# PKLR – Pyruvate kinase PKLR, Homo sapiens

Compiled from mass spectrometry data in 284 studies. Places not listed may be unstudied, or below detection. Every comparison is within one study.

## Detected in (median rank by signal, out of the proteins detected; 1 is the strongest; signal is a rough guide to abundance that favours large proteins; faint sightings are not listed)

- kidney tubules	rank 47 of 5000 (1 study)
- endometrium	rank 68 of 4000 (1 study)
- anus	rank 57 of 2600 (1 study)
- bone marrow reticulocytes	rank 50 of 1700 (1 study)
- retina	rank 55 of 2100 (1 study)
- parietal cortex	rank 86 of 3700 (1 study)
- seminal vesicle	rank 63 of 1800 (1 study)
- aortic smooth muscle cells	rank 110 of 5300 (1 study)
- reticulocytes	rank 57 of 1200 (1 study)
- occipital cortex	rank 150 of 3800 (1 study)
- hepatocytes	rank 160 of 3500 (7 studies, 99 to 450)
- thyroid	rank 140 of 2200 (1 study)
- kidney tubulointerstitium	rank 250 of 6800 (1 study)
- liver	rank 230 of 4700 (20 studies, middle half 160 to 350)
- imBMEP-A cells	rank 210 of 3500 (1 study)
- tonsil	rank 170 of 2200 (1 study)
- ovary	rank 180 of 2300 (1 study)
- primary hepatocytes	rank 280 of 4900 (3 studies, 270 to 340)
- liver spheroids	rank 300 of 3700 (2 studies, 280 to 330)
- red blood cells	rank 120 of 520 (8 studies, middle half 92 to 160)
- pelvis bone marrow	rank 390 of 5500 (1 study)
- HEL92.1.7 cells	rank 400 of 5800 (1 study)
- kidney cortex	rank 380 of 4600 (2 studies, 350 to 400)
- appendix	rank 250 of 2000 (1 study)
- hepatocyte spheroids	rank 340 of 3200 (3 studies, 210 to 550)
- hematopoietic stem cells	rank 360 of 3500 (1 study)
- skull bone marrow	rank 420 of 4300 (1 study)
- intervertebral disc	rank 240 of 1400 (1 study)
- iPSC-derived neural stem cells (Homo sapiens with Zika virus)	rank 250 of 1500 (1 study)
- blood	rank 220 of 950 (3 studies, 170 to 330)
- placenta	rank 370 of 2500 (1 study)
- thrombus	rank 310 of 1800 (2 studies, 74 to 540)
- bile	rank 350 of 2000 (2 studies, 310 to 400)
- frontal cortex	rank 570 of 5300 (2 studies, 63 to 1100)
- kidney	rank 430 of 2800 (8 studies, middle half 360 to 610)
- pelvis	rank 590 of 5400 (1 study)
- tubulointerstitium	rank 300 of 1300 (1 study)
- vertebra	rank 640 of 5700 (1 study)
- pancreatic cancer cells	rank 670 of 6300 (1 study)
- meninges	rank 480 of 3100 (1 study)
- intermediate monocytes	rank 550 of 4100 (1 study)
- KM12C cells	rank 740 of 6800 (1 study)
- skull	rank 590 of 4200 (2 studies, 580 to 590)
- vertebra bone marrow	rank 690 of 5400 (1 study)
- K562 cells	rank 740 of 6100 (21 studies, middle half 520 to 1400)
- testis	rank 440 of 2000 (1 study)
- MO3.13 cells	rank 350 of 1300 (2 studies, 200 to 500)
- UT-7 cells	rank 760 of 5900 (1 study)
- SiHa cells	rank 380 of 1400 (1 study)
- intervertebral disc (Homo sapiens with Mycobacterium tuberculosis)	rank 380 of 1400 (1 study)
- skeletal muscle	rank 590 of 2700 (7 studies, 47 to 2800)
- KM12SM cells	rank 930 of 6700 (1 study)
- metastatic pancreatic ductal adenocarcinoma tumor	rank 960 of 7000 (1 study)
- jejunal mucosa	rank 960 of 6400 (1 study)
- urinary bladder	rank 500 of 1600 (1 study)
- cerebral thrombus	rank 310 of 530 (1 study)
- PANC-1 cells	rank 1100 of 7200 (4 studies, 300 to 2600)
- jejunal enterocytes	rank 1100 of 6200 (1 study)
- pancreatic stellate cells	rank 510 of 1300 (1 study)
- iPSC-derived neural stem cells (Homo sapiens with Dengue virus)	rank 550 of 1500 (1 study)
- H460 cells	rank 1200 of 6500 (1 study)
- HepAD38 cells	rank 980 of 4400 (1 study)
- iPSC-derived neural stem cells	rank 580 of 1500 (1 study)
- decidua	rank 670 of 1900 (1 study)
- PANC-1 and stellate cell co-culture	rank 700 of 2000 (1 study)
- lymph node perfusate	rank 630 of 1500 (1 study)
- sonicate fluid	rank 530 of 1000 (1 study)
- surgical drain fluid	rank 700 of 1700 (1 study)
- Hs 578T cells	rank 1300 of 5500 (1 study)
- glioblastoma primary cells	rank 980 of 3200 (1 study)
- mural thrombus	rank 740 of 1700 (1 study)
- infected red blood cells (Plasmodium falciparum with Homo sapiens)	rank 790 of 1900 (1 study)
- saliva	rank 580 of 1000 (1 study)
- iPSC-derived astrocytes	rank 1500 of 6900 (3 studies, 97 to 4500)
- cerebral organoids	rank 1500 of 6100 (3 studies, 1400 to 2900)
- BT-474 cells	rank 1400 of 5400 (2 studies, 830 to 2000)
- adrenal gland	rank 1500 of 6300 (3 studies, 190 to 3100)
- C-33 A cells	rank 720 of 1400 (1 study)
- subcutaneous adipose tissue	rank 1400 of 4800 (2 studies, 360 to 2300)
- left ventricle	rank 1600 of 6200 (3 studies, 180 to 2000)
- placenta barrier model	rank 1700 of 7000 (1 study)
- ACH-3P cells	rank 1000 of 2600 (1 study)
- glioblastoma	rank 1900 of 8300 (2 studies, 1400 to 2400)
- Caco-2 cells	rank 1300 of 3900 (2 studies, 970 to 1700)
- myotubes	rank 1500 of 4800 (1 study)
- HT-29 cells	rank 2200 of 9400 (2 studies, 97 to 4300)
- drain fluid	rank 860 of 1500 (1 study)
- CD8+ CAR-T cells	rank 1800 of 6400 (1 study)
- blood outgrowth endothelial cells	rank 2100 of 8300 (1 study)
- fibroblasts (Homo sapiens with human cytomegalovirus)	rank 1900 of 6600 (1 study)
- K029A cells	rank 1900 of 6600 (1 study)
- SET-2 cells	rank 1800 of 5900 (1 study)
- lung endothelial cells	rank 2200 of 8500 (1 study)
- C3A cells	rank 1400 of 3400 (1 study)
- aortic endothelial cells	rank 2200 of 8600 (1 study)
- cardiac endothelial cells	rank 2300 of 8400 (1 study)
- HFFF-TERT fibroblasts (Homo sapiens with Human betaherpesvirus 5)	rank 2300 of 7800 (1 study)
- substantia nigra	rank 1900 of 5200 (1 study)
- HepG2 cells	rank 2000 of 6200 (19 studies, middle half 810 to 2600)
- urine	rank 1200 of 2300 (3 studies, 960 to 1700)
- heart	rank 1500 of 3200 (2 studies, 76 to 2900)
- NCI-H292 cells	rank 2000 of 6000 (1 study)
- bone marrow plasma cells	rank 2100 of 5900 (1 study)
- HFFF-TERT fibroblasts (Homo sapiens with Vaccinia virus)	rank 2300 of 6900 (2 studies, 1800 to 2900)
- cerebral cortex	rank 2200 of 6100 (2 studies, 2000 to 2300)
- RKO cells	rank 2000 of 5100 (2 studies, 690 to 3300)
- lung	rank 2300 of 7100 (2 studies, 1800 to 2900)
- U2OS cells	rank 2600 of 8700 (3 studies, 110 to 4000)
- NALM-6 cells	rank 2600 of 8100 (1 study)
- intestinal organoid monolayers (Homo sapiens with microbial community)	rank 2300 of 6300 (1 study)
- HepaRG cells	rank 1400 of 2200 (3 studies, 1300 to 1500)
- MCF7 cells	rank 2000 of 4400 (6 studies, 240 to 4000)
- HFFF-TERT fibroblasts	rank 2500 of 6900 (2 studies, 1800 to 3100)
- prostate cancer organoids	rank 2500 of 7100 (1 study)
- brain endothelial cells	rank 2800 of 8500 (1 study)
- liver metastasis	rank 2600 of 7000 (1 study)
- medulloblastoma	rank 2700 of 7700 (2 studies, 480 to 5000)
- KURAMOCHI cells	rank 2200 of 5100 (1 study)
- kidney endothelial cells	rank 2900 of 8500 (1 study)
- RPMI-8226 cells	rank 2100 of 4500 (2 studies, 1000 to 3200)
- THP-1 macrophages (Homo sapiens with Vaccinia virus)	rank 2700 of 7200 (1 study)
- BE(2)-C cells	rank 1900 of 3500 (1 study)
- liver endothelial cells	rank 3000 of 8400 (1 study)
- MEG-01 cells	rank 2800 of 7400 (1 study)
- choroid plexus organoids	rank 2600 of 6300 (1 study)
- intestine	rank 1700 of 2600 (1 study)
- HUVEC	rank 3100 of 8500 (1 study)
- LP-1 cells	rank 3000 of 8100 (1 study)
- VL-17A cells	rank 2700 of 6100 (1 study)
- breast	rank 2900 of 7300 (1 study)
- blood neutrophils	rank 2200 of 4100 (2 studies, 1700 to 2800)
- dentate gyrus	rank 2400 of 4900 (1 study)
- HAP1 cells	rank 2900 of 7000 (5 studies, 390 to 3800)
- meibomian gland carcinoma cells	rank 2200 of 3800 (1 study)
- NIH:OVCAR-3 cells	rank 2500 of 4900 (1 study)
- anterior lens capsule	rank 2700 of 5500 (1 study)
- HT-1080 cells	rank 3400 of 8200 (1 study)
- LPS141 cells	rank 3400 of 8200 (1 study)
- melanoma	rank 3200 of 7300 (1 study)
- temporal artery	rank 2400 of 4200 (1 study)
- PSN1 cells	rank 3600 of 8900 (1 study)
- MCF7-TR cells	rank 2200 of 3100 (1 study)
- JHOC-5 cells	rank 3200 of 6900 (2 studies, 2700 to 3800)
- SW620 cells	rank 3300 of 7000 (2 studies, 2200 to 4400)
- H441 cells	rank 3400 of 7600 (1 study)
- SK-OV-3 cells	rank 2800 of 4900 (1 study)
- carotid atherosclerotic plaque	rank 2600 of 4400 (1 study)
- OPM-2 cells	rank 3700 of 8100 (1 study)
- SNU-423 cells	rank 3300 of 6600 (1 study)
- bile duct	rank 2800 of 4600 (1 study)
- peripheral blood mononuclear cells	rank 3300 of 6300 (1 study)
- CaOV3 cells	rank 3000 of 5000 (1 study)
- sperm	rank 3500 of 6800 (2 studies, 3000 to 3900)
- occipital artery	rank 2800 of 4200 (1 study)
- IGROV1 cells	rank 3100 of 5200 (1 study)
- SW480 cells	rank 3900 of 8000 (2 studies, 3000 to 4700)
- BLM cells	rank 3800 of 7700 (1 study)
- heart left ventricle	rank 3200 of 5500 (1 study)
- NCI-H1975 cells	rank 3900 of 7900 (1 study)
- fibroblasts	rank 3800 of 7300 (3 studies, 2000 to 4700)
- U-87 MG cells	rank 4000 of 7900 (2 studies, 2800 to 5100)
- U937 cells	rank 3600 of 6400 (1 study)
- fibroblasts (Homo sapiens with Murine respirovirus)	rank 3900 of 7300 (1 study)
- renal proximal tubular epithelial cells	rank 4000 of 7500 (1 study)
- HEK293 cells	rank 4200 of 8100 (5 studies, 1300 to 5200)
- SK-MEL-147 cells	rank 4200 of 8000 (1 study)
- U1 cells (Homo sapiens with Human immunodeficiency virus 1)	rank 3700 of 6400 (1 study)
- A431 cells	rank 4200 of 8000 (2 studies, 3800 to 4600)
- OVSAHO cells	rank 3300 of 5000 (1 study)
- Ishikawa cells	rank 3900 of 6800 (1 study)
- SK-MEL-2 cells	rank 4200 of 8000 (1 study)
- NCI-H2030 cells	rank 4200 of 7900 (1 study)
- Hep3B2.1-7 cells	rank 3900 of 6600 (1 study)
- differentiated neural progenitor cells	rank 3800 of 5900 (1 study)
- iPSC-derived macrophages	rank 4700 of 9100 (1 study)
- urothelial cells	rank 4300 of 7500 (1 study)
- renal proximal tubular epithelial cells (Homo sapiens with BK polyomavirus)	rank 4300 of 7500 (1 study)
- Caco-2 cells (Homo sapiens with Severe acute respiratory syndrome coronavirus 2)	rank 3600 of 5200 (1 study)
- soleus muscle	rank 3800 of 5800 (1 study)
- fibroblasts (Homo sapiens with Human betaherpesvirus 5)	rank 4300 of 6900 (1 study)
- Huh7 cells	rank 4700 of 8200 (3 studies, 360 to 6000)
- Flp-In 293 cells	rank 4500 of 7700 (1 study)
- prostate cancer cells	rank 5200 of 9600 (1 study)
- urothelial cells (Homo sapiens with BK polyomavirus)	rank 4600 of 7500 (1 study)
- endothelial colony forming cells	rank 4900 of 8300 (1 study)
- Huh7 cells (Homo sapiens with MERS coronavirus)	rank 4500 of 6900 (1 study)
- medulloblastoma tumor	rank 5000 of 8300 (1 study)
- iPSC-derived microglia	rank 4500 of 6500 (1 study)
- EBC-1 cells	rank 4700 of 7100 (1 study)
- pancreatic neuroendocrine neoplasm	rank 4800 of 7000 (1 study)
- induced pluripotent stem cells	rank 5600 of 8400 (2 studies, 4700 to 6400)
- IMR-90 cells	rank 5500 of 8100 (1 study)
- ovarian tumor	rank 6100 of 8900 (1 study)
- SW1463 cells	rank 6000 of 8600 (1 study)

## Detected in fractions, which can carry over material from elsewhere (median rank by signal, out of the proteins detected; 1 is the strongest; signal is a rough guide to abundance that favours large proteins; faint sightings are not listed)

- retina, extracellular vesicles	rank 9 of 1300 (1 study)
- middle frontal gyrus, membranes	rank 96 of 1700 (1 study)
- fibroblasts, virions (human cytomegalovirus with Homo sapiens)	rank 60 of 400 (1 study)
- liver, RIPA-soluble fraction	rank 170 of 2200 (1 study)
- K562 cells, NP-40-soluble fraction	rank 290 of 5400 (1 study)
- liver, RIPA-insoluble fraction	rank 170 of 1600 (1 study)
- K562 cells, lysosomal insoluble fraction	rank 270 of 3600 (1 study)
- HCT116 cells, extracellular vesicles	rank 120 of 630 (1 study)
- T cells, extracellular vesicles	rank 140 of 560 (1 study)
- red blood cells, membranes	rank 190 of 1100 (1 study)
- liver, microsomes	rank 390 of 3800 (1 study)
- liver, S9 fraction	rank 190 of 850 (1 study)
- blood plasma, depleted of abundant proteins	rank 300 of 2000 (2 studies, 160 to 440)
- liver, low-speed pellet	rank 430 of 3600 (1 study)
- hemodialysis filter membrane eluate, eluate	rank 230 of 1000 (1 study)
- primary hepatocytes, culture medium	rank 220 of 870 (1 study)
- urine, extracellular vesicles	rank 350 of 1700 (2 studies, 250 to 450)
- angular gyrus, sarkosyl-insoluble fraction	rank 600 of 4000 (1 study)
- K562 cells, lysosomes	rank 780 of 3700 (1 study)
- fibroblasts, cytosol	rank 1500 of 6100 (1 study)
- fibroblasts, cytosol (Homo sapiens with Murine respirovirus)	rank 1600 of 5900 (1 study)

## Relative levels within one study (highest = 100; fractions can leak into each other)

- kidney cancer cell lines 100, thyroid cancer cells 95, central nervous system cancer cell lines 71, autonomic ganglia cancer cell lines 69, down to biliary tract cancer cell lines 22
- hepatocytes 100, Kupffer cells 1
- HEL92.1.7 cells 100, UT-7 cells 42, SET-2 cells 15, Mono-Mac-6 cells 1, down to PLB-985 cells 1
- RPE1 cells 100, U2OS cells 70, HCT116 cells 44, HEK293T cells 30
- SNU-387 cells 100, PLC/PRF/5 cells 60, HuH-1 cells 46, PH5CH hepatocytes 35, down to HepG2 cells 19
- K562 cells 100, LPS141 cells 16, A431 cells 13, NCI-H1975 cells 13, down to NCI-H2030 cells 10
- SNU-387 cells 100, PLC/PRF/5 cells 60, PH5CH-LTm cells 55, PH5CM-LTb1 cells 51, down to HepG2 cells 19
- KURAMOCHI cells 100, NIH:OVCAR-3 cells 75, SK-OV-3 cells 67, JHOC-5 cells 65, down to A2780 cells 21
- reticulocytes 100, bone marrow reticulocytes 86, red blood cells 44
- K562 cells 100, NOMO-1 cells 33, MOLM-16 cells 12

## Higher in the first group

- EBV infection (4 days) vs uninfected, in primary B cells isolated from human peripheral blood and cultured: 1.7x (n=3)
- EBV infection (7 days) vs uninfected, in primary B cells isolated from human peripheral blood and cultured: 2.3x (n=3)
- EBV infection (14 days) vs uninfected, in primary B cells isolated from human peripheral blood and cultured: 2.9x (n=3)
- EBV infection (28 days) vs uninfected, in primary B cells isolated from human peripheral blood and cultured: 2.5x (n=3)
- Torin vs DMSO, in cultured human cells (FamC set): 1.5x (n=4)
- gefitinib-resistant HCC827/GR vs parental HCC827, in human HCC827 lung adenocarcinoma cells: 2.1x (n=3)
- 14 days on 3D PDMS scaffolds vs day 0, in CD34-positive hematopoietic stem cells from mobilized peripheral blood of healthy donors, expanded in vitro: 3.1x (n=4)
- Inflachromene (5 days) vs untreated, in proliferative early-passage human IMR90 lung fibroblasts: 1.7x (n=3)
- pro-fibrotic conditions (no bFGF, higher seeding density) vs control (bFGF), in decellularized extracellular matrix deposited by iPSC-derived cardiac fibroblasts: 2.4x (n=3)
- apical-out suspension culture vs Matrigel culture, both in differentiation medium for 6 days, in human jejunal enteroids derived from adult stem cells: 5.7x (n=4)
- ATP6V1E1 knockdown vs non-targeting control, in lysosomes isolated by Lyso-IP from human K562 CRISPRi cells (total lysosomal extract): 2.1x (n=3)
- imatinib vs untreated in K562, in human K562 chronic myeloid leukemia cells and their imatinib-resistant derivative ImR: 1.4x (n=4)
- LIN28A shRNA knockdown vs scrambled shRNA, in human imatinib-resistant ImR K562 cells transduced with shRNA: 1.5x (n=3)
- 100 nM JWJ-378 (2 h) vs DMSO, in human KM-12 colorectal cancer cells: 2.2x (n=3)
- hepatocellular carcinoma vs intrahepatic cholangiocarcinoma on normal liver, in fresh-frozen tumour tissue from patients with liver or bile duct cancers: 11x (n=6)
- palbociclib (7 days) vs DMSO, in serum-containing medium, in human MDA-MB-231 breast cancer cells: 1.3x (n=2)
- 2 days after wounding vs 1 day after wounding, in full-thickness skin biopsies from leg wounds of healthy older adults: 2.2x (n=14)
- 7 days after wounding vs 1 day after wounding, in full-thickness skin biopsies from leg wounds of healthy older adults: 2.4x (n=14)
- periprosthetic joint infection vs non-infectious arthroplasty failure, in sonicate fluid from arthroplasty components removed at revision surgery from people: 2.4x (n=24)
- prostratin vs untreated, in human U1 promonocytic cells latently infected with HIV-1: 1.9x (n=3)
- DON plus prostratin vs untreated, in human U1 promonocytic cells latently infected with HIV-1: 1.8x (n=3)
- reconditioning with whole blood vs decellularized, in tissue-engineered human veins: 3.9x (n=15)

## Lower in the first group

- adrenocortical tumour vs normal adrenal tissue, in adrenal gland tissue from children: 1.9x (n=32)
- adipogenic differentiation (14 days) vs undifferentiated, in human bone marrow-derived mesenchymal stromal cells expanded in culture: 2.6x (n=5)
- triple-negative breast tumor vs matched adjacent non-tumor tissue, in surgically resected breast tissue from patients with triple-negative breast cancer: 6.4x (n=9)
- TM9SF2 knockdown vs non-targeting shRNA control, in human H460 lung cancer cells: 1.9x (n=3)
- PNPLA3-I148M vs wild-type PNPLA3, in human Hep3B hepatoma cells with endogenous PNPLA3 (HiBiT-tagged): 1.7x (n=8)
- PNPLA3-I148M vs wild-type PNPLA3, both treated with oleic acid for 16 h, in human Hep3B hepatoma cells with endogenous PNPLA3 (HiBiT-tagged): 1.8x (n=8)
- middle-dose deoxynivalenol vs DMSO vehicle, in differentiated human HepaRG hepatocyte-like cells: 1.9x (n=4)
- high-dose deoxynivalenol vs DMSO vehicle, in differentiated human HepaRG hepatocyte-like cells: 3.1x (n=4)
- serum-free substitute vs fetal bovine serum at seeding, 1 week culture, in 3D spheroids of primary human hepatocytes: 1.7x (n=4)
- MG132 (from 2 h after infection) vs no MG132, in vaccinia virus infection at 12 h, in human HFFF-TERT fibroblasts: 1.5x (n=3)
- ulcer edge vs paired non-involved tissue, in ileal biopsies from patients with Crohn's disease: 1.8x (n=8)
- Crohn's disease vs healthy control, in intestinal biopsies (ileum or colon) from newly diagnosed, treatment-naive patients and healthy controls: 2.1x (n=67)
- PMA vs untreated, in SNORD127-inactivated cells, in human K562 cells with SNORD127 gene inactivated: 2.9x (n=3)
- PMA vs untreated, in SNORD98-inactivated cells, in human K562 cells with SNORD98 gene inactivated: 2.5x (n=4)
- PMA vs untreated, in SNORD91A-inactivated cells, in human K562 cells with SNORD91A gene inactivated: 2x (n=4)
- HSP90beta knockout vs empty vector, in human K562 cells: 2.2x (n=5)
- imatinib-resistant ImR vs parental K562, both drug-free, in human K562 chronic myeloid leukemia cells and their imatinib-resistant derivative ImR: 2x (n=4)
- chromophobe renal cell carcinoma tumour vs adjacent healthy kidney tissue, in adjacent non-tumour kidney tissue from patients with chromophobe renal cell carcinoma: quantified only in healthy kidney (n=10)
- hypoxia (1% O2, 48 h) vs normoxia at day 20, in iPSC-derived kidney organoids at day 20 of differentiation: 1.7x (n=4)
- hypoxia (1% O2, 48 h) then 5-day normoxic recovery vs normoxia at day 25, in iPSC-derived kidney organoids at day 25 of differentiation: 1.7x (n=4)
- RUNX1 depletion vs control, in RNA-crosslinked protein interphase (OOPS) from human KU812 cells: 2.2x (n=3)
- hepatocellular carcinoma tumor vs adjacent non-tumor tissue, in liver tissue from patients with hepatocellular carcinoma: 2.4x (n=124)
- lymphocyte-rich hepatocellular carcinoma vs adjacent normal tissue, in formalin-fixed paraffin-embedded liver tissue from patients with hepatocellular carcinoma: 3.1x (n=13)
- hepatocellular carcinoma tumor vs adjacent non-tumorous liver, in immune cell-depleted cell pellets (tumor, hepatocyte and stromal cells) from liver tissue of patients with hepatocellular carcinoma: 2.5x (n=29)
- severe alcohol-related hepatitis vs healthy liver, in RIPA-soluble protein fraction of human liver tissue: 7.4x (n=11)
- alcohol-related cirrhosis vs healthy liver, in RIPA-soluble protein fraction of human liver tissue: 2.9x (n=11)
- severe alcohol-related hepatitis vs alcohol-related cirrhosis, in RIPA-soluble protein fraction of human liver tissue: 2.5x (n=12)
- severe alcohol-related hepatitis vs healthy liver, in RIPA-insoluble protein fraction of human liver tissue: 2.2x (n=11)
- autoimmune hepatitis vs metabolic dysfunction-associated steatotic liver disease, in liver tissue of adults: 1.6x (n=15)
- lung tumor vs normal tumor-adjacent tissue, in lung tissue of non-small cell lung cancer patients: 2.2x (n=25)
- erythrocytes vs circulating reticulocytes, in human erythrocytes isolated from peripheral blood vs human circulating reticulocytes isolated from peripheral blood: 2x (n=4)
- rosiglitazone vs DMSO (8 days), in in vitro differentiated human SGBS adipocytes: 2.3x (n=3)
- 10 µM TBBPS vs DMSO (8 days), in in vitro differentiated human SGBS adipocytes: 2.1x (n=4)
- 10 µM TCBPA vs DMSO (8 days), in in vitro differentiated human SGBS adipocytes: 2x (n=4)
- 10 µM TCBPS vs DMSO (8 days), in in vitro differentiated human SGBS adipocytes: 2.3x (n=4)
- DON vs untreated, in human U937 promonocytic cells: 1.6x (n=3)

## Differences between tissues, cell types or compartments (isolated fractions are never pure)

- blood outgrowth endothelial cells vs umbilical vein endothelial cells, both untreated, in Homo sapiens: 1.8x higher (n=3)
- hepatic stellate cells vs hepatocytes, in Homo sapiens: quantified only in Hepatocytes (n=3)
- HepG2 cells vs PH5CH hepatocytes, in Homo sapiens: 1.8x lower (n=3)
- KURAMOCHI vs OVSAHO cells, in Homo sapiens: 2.2x higher (n=6)
- liver sinusoidal endothelial cells vs hepatocytes, in Homo sapiens: quantified only in Hepatocytes (n=3)
- red blood cells vs dermal interstitial fluid, in Homo sapiens: quantified only in red blood cells (n=5)
- type II vs type I fibers, before training, in Homo sapiens skeletal muscle: 2x higher (n=12)